MSMEG_1193 TROVE domain protein in Mycolicibacterium smegmatis

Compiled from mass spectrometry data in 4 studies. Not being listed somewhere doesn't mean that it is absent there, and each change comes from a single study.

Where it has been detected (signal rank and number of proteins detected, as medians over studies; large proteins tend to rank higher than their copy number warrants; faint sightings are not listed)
• cultured cells	no. 830 of 3200 (4 studies, 730 to 1200)

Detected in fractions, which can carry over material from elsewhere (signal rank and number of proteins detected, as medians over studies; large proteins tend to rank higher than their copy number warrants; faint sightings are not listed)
• cultured cells, ribosomes	no. 340 of 3100 (1 study)

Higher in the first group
• riboflavin supplementation vs none, in Mycolicibacterium smegmatis wild-type cells grown to mid-log phase in 7H9 medium: 2.1× (n=3)